LOX9 – Lipoxygenase, Glycine max

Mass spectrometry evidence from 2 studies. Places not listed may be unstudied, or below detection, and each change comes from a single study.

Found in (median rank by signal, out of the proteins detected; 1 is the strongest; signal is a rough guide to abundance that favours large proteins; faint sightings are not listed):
- root	rank 640 of 5500 (1 study)
- radicle	rank 1300 of 3100 (1 study)

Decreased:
- 50 mM CaCl2 vs water, in radicles of germinating soybean seeds: 6.2x (n=3)